# MRGPRF, Mas-related G-protein coupled receptor member F in Homo sapiens

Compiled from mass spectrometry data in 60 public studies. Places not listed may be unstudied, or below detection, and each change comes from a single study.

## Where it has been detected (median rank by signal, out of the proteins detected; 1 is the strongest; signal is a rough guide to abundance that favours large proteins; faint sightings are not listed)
- thoracic aorta: #640 of 6800 (1 study)
- IMR-90 cells: #710 of 7500 (1 study)
- temporal artery: #610 of 4200 (1 study)
- femoral artery: #580 of 3600 (1 study)
- urinary bladder: #660 of 4600 (1 study)
- testis: #520 of 2000 (1 study)
- occipital artery: #870 of 4200 (1 study)
- appendix: #630 of 2000 (1 study)
- aortic valve: #940 of 3800 (1 study)
- meninges: #910 of 2400 (1 study)
- glomeruli: #1200 of 4000 (2 studies, 900 to 1500)
- cerebellum: #1300 of 3600 (2 studies, 710 to 1900)
- breast: #2100 of 7300 (1 study)
- glomerulus: #1100 of 1800 (2 studies, 940 to 1200)
- ovary: #1300 of 2300 (1 study)
- seminal vesicle: #1100 of 1800 (1 study)
- colon submucosa/wall: #1500 of 3000 (1 study)
- skin fibroblasts: #2200 of 5700 (3 studies, 1200 to 4300)
- skeletal muscle myotubes: #1700 of 3600 (1 study)
- dermal fibroblasts: #2500 of 6400 (3 studies, 1500 to 2800)
- carotid atherosclerotic plaque: #2100 of 4400 (1 study)
- dermis: #1600 of 2500 (2 studies, 1400 to 1900)
- colon: #2500 of 4600 (2 studies, 1500 to 3500)
- articular chondrocytes: #3100 of 7200 (1 study)
- skin: #2500 of 4100 (2 studies, 1700 to 3300)
- colorectal tumor: #4700 of 10000 (1 study)
- synovial fibroblasts: #3600 of 6000 (1 study)
- fibroblasts: #4200 of 7600 (1 study)
- foreskin fibroblasts: #3800 of 5900 (2 studies, 1500 to 6100)
- tumor: #4200 of 6200 (1 study)
- kidney: #4300 of 6400 (1 study)
- BJ-5ta cells: #4400 of 6400 (1 study)
- HFFF-TERT fibroblasts: #4700 of 7000 (1 study)

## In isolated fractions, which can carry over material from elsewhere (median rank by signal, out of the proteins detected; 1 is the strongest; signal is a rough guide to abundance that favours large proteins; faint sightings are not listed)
- IMR-90 cells, soluble fraction: #470 of 7100 (1 study)
- IMR-90 cells, insoluble fraction: #540 of 7300 (1 study)
- HF-TERT fibroblasts, cell surface (Homo sapiens with human cytomegalovirus): #260 of 1700 (1 study)
- lung, extracellular vesicles: #410 of 1800 (1 study)
- ASC52telo cells, extracellular vesicles: #830 of 3700 (1 study)
- MRC-5 cells, membranes: #810 of 2800 (1 study)
- cerebral cortex, microvessels: #1200 of 6100 (1 study)
- foreskin fibroblasts, nucleus: #1100 of 4500 (1 study)

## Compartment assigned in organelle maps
- plasma membrane: HFFF2 cells

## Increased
- conversion into adipocyte-like cells vs non-converted fibroblasts [normal human dermal fibroblasts cultured in vitro]: 7.1-fold (n=6)
- replicative senescent vs proliferative, both ATP-supplemented [NP-40-insoluble fraction of human IMR90 lung fibroblasts]: 1.8-fold (n=4)
- replicative senescent vs proliferative [total lysate of human IMR90 lung fibroblasts]: 1.7-fold (n=4)
- DMAG-17 (3 days) vs untreated [proliferative early-passage human IMR90 lung fibroblasts]: 2.1-fold (n=3)

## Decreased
- triple-negative breast tumor vs matched adjacent non-tumor tissue [surgically resected breast tissue from patients with triple-negative breast cancer]: 5.3-fold (n=9)
- embryoid body differentiation vs undifferentiated stem cells [embryoid bodies differentiated from human HS980 embryonic stem cells vs human HS980 embryonic stem cells]: 1.4-fold (n=3)
- vaccinia virus infection (18 h) vs mock [human HFFF-TERT fibroblasts, cell-surface glycoprotein enrichment]: 1.7-fold (n=2)
- narciclasine (24 h) vs DMSO [human HMC3 microglial cells]: 2.4-fold (n=3)
- iPSC 201B7 vs parental dermal fibroblasts [human induced pluripotent stem cells 201B7 vs human dermal fibroblasts HDF1388 in culture]: quantified only in Fibroblasts (n=3)
- large cell carcinoma vs adenocarcinoma [early-stage non-small cell lung cancer tumours]: 1.5-fold (n=22)
- TGF-β1 vs untreated [human LX-2 hepatic stellate cell line lysates]: 1.6-fold (n=6)
- rosiglitazone vs DMSO (4 days) [in vitro differentiated human SGBS adipocytes]: 1.7-fold (n=4)
- 10 µM TBBPS vs DMSO (4 days) [in vitro differentiated human SGBS adipocytes]: 2.4-fold (n=4)
- 10 µM TCBPS vs DMSO (4 days) [in vitro differentiated human SGBS adipocytes]: 1.7-fold (n=4)
- rosiglitazone vs DMSO (8 days) [in vitro differentiated human SGBS adipocytes]: 1.7-fold (n=3); this study has 2 more such comparisons

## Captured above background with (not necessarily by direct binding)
- probe PP-2 vs parent compound without probe [biotin-neutravidin enrichments of photo-crosslinked, clicked proteins from human SJSA-1 osteosarcoma cells]: quantified only in probe (n=4)
- anti-gH IP of cells with wild-type gO virions vs uninfected cells [anti-gH immunoprecipitates from human TIME microvascular endothelial cells]: quantified only in WT virions (n=3)

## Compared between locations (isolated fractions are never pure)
- embryonal carcinoma cells vs foreskin fibroblasts [Homo sapiens]: quantified only in Fibroblasts (n=3)
- primary adipocytes vs stromal vascular fraction [Homo sapiens]: 1.6-fold higher (n=7)
- P2 subpopulation vs unfractionated bulk sEVs [Homo sapiens cardiac progenitor cells extracellular vesicles]: 2.2-fold higher (n=4)
- P1 vs P2 subpopulation [small extracellular vesicles from human cardiac progenitor cell cultures, SEC-separated]: 1.6-fold lower (n=4)
- P3 vs P2 subpopulation [small extracellular vesicles from human cardiac progenitor cell cultures, SEC-separated]: 2.4-fold lower (n=4)
- isolated cerebral vessels vs bulk cortical tissue [cortical brain tissue of healthy adult humans]: 15-fold higher (n=4)
- cultured fibroblasts vs cultured keratinocytes [Homo sapiens]: quantified only in fibroblasts (n=5)
- embryonic stem cells vs foreskin fibroblasts [Homo sapiens]: quantified only in Fibroblasts (n=3)
- nuclear vs cytoplasmic fraction, mock-infected [Homo sapiens foreskin fibroblasts]: 15-fold higher (n=3)
- extracellular vesicle fraction vs soluble factor fraction [serum-free conditioned medium of human MRC5 lung fibroblasts]: quantified only in EV fraction (n=5)
- extracellular vesicles vs whole cell lysate [Homo sapiens trophectoderm stem cells]: quantified only in EVs (n=6)